**PS 36:5**

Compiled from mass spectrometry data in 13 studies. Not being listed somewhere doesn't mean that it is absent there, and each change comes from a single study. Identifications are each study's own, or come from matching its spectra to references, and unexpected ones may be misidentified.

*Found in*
  head (Drosophila melanogaster); 2 studies
  liver (Mus musculus); 2 studies
  kidney (Mus musculus); 2 studies
  eggs (Aedes albopictus); 1 study
  leaf (Arabidopsis thaliana); 1 study
  root (Arabidopsis thaliana); 1 study
  BT-549 cells (Homo sapiens); 1 study
  hepatocytes (Homo sapiens); 1 study
  frontal cortex (Homo sapiens); 1 study
  glioblastoma stem cells (Homo sapiens); 1 study
  retina (Mus musculus); 1 study
  sciatic nerve (Mus musculus); 1 study
  blood plasma (Mus musculus); 1 study
  epididymal adipose tissue (Mus musculus); 1 study
  cerebral cortex (Mus musculus); 1 study
  skeletal muscle (Mus musculus); 1 study

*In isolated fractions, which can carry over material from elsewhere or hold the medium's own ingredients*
  frontal cortex, extracellular vesicles (Homo sapiens); 1 study

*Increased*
  eleostearic acid (25 µM, 8 h) vs vehicle, both with non-targeting siRNA [human BT-549 breast cancer cells]: 3× (n=3)
  eleostearic acid (25 µM, 8 h) vs vehicle, both with ACSL1 siRNA [human BT-549 breast cancer cells]: 3.2× (n=3)
  Fads2 knockout vs wild type [liver of 8-10 week old male C57BL/6J mice]: 1.7× (n=3)

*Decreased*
  CMPD1 (25 µM, 14 days) persister cells vs untreated parent cells [human RKI1 patient-derived glioblastoma stem cells]: 6.3× (n=3)